Whole-cell proteome of human PC3 prostate cancer cells treated with the migration inhibitor KBU2046 for 72 h

KBU2046 is a small-molecule inhibitor that selectively blocks cancer cell migration without killing the cells, a state called migrastasis. PC3 is a metastatic, androgen-independent human prostate cancer cell line. The cells were exposed to 10 µM KBU2046 or DMSO vehicle for 72 hours, and their whole-cell proteomes were compared by label-free mass spectrometry.

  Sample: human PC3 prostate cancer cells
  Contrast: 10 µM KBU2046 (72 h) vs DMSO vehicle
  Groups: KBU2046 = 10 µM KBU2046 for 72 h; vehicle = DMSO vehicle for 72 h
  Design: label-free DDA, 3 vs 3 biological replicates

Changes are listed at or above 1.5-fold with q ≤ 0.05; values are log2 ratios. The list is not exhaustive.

Of 3893 proteins compared, 16 were higher and 2 lower in “KBU2046” than in “vehicle”.

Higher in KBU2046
symbol	protein	log2_ratio	same_direction_in
MARCKS	Myristoylated alanine-rich C-kinase substrate	+2.4	3/3
CCDC137	Coiled-coil domain-containing protein 137	+1.8	3/3
IMP4	U3 small nucleolar ribonucleoprotein protein IMP4	+1.8	3/3
CD68	Macrosialin	+1.8	3/3
RPL3	Large ribosomal subunit protein uL3	+1.5	3/3
ZRANB2	Zinc finger Ran-binding domain-containing protein 2	+1.3	3/3
HIGD1A	HIG1 domain family member 1A, mitochondrial	+1.3	3/3
MAP2K2	Dual specificity mitogen-activated protein kinase kinase 2	+1.3	3/3
TMCO1	Calcium load-activated calcium channel	+1.1	3/3
DHRS7	Dehydrogenase/reductase SDR family member 7	+1.0	3/3
MGLL	Monoglyceride lipase	+0.9	3/3
H2AX	Histone H2AX	+0.8	3/3
RPS15A	Small ribosomal subunit protein uS8	+0.8	3/3
SLC25A22	Mitochondrial glutamate carrier 1	+0.8	3/3
RBMX	RNA-binding motif protein, X chromosome	+0.7	3/3
RPL13A	Large ribosomal subunit protein uL13	+0.7	3/3

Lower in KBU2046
gene	protein	log2_ratio	same_direction_in
ALDH1A3	Retinaldehyde dehydrogenase 3	-0.9	3/3
TGM2	Protein-glutamine gamma-glutamyltransferase 2	-0.7	3/3

Very few proteins shift, consistent with a selective rather than broadly toxic drug response. The largest increase is in MARCKS, a PKC substrate that links actin to the plasma membrane and is involved in cell motility. Several ribosomal and nucleolar proteins (RPL3, RPS15A, RPL13A, IMP4) also rise, while retinaldehyde dehydrogenase ALDH1A3 and transglutaminase 2 fall.